== Acylaminoacyl-peptide hydrolase (APEH), Canis lupus ==

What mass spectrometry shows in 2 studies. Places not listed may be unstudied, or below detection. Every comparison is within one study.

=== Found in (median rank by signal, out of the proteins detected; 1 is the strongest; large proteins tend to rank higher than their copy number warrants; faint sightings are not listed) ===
endothelial colony-forming cells; no. 2200 of 7200 (1 study)

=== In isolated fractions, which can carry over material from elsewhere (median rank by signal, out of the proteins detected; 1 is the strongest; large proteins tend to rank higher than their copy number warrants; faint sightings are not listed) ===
ileum, mucus; no. 850 of 3100 (1 study)
duodenum, mucus; no. 940 of 3300 (1 study)
jejunum, mucus; no. 1000 of 3500 (1 study)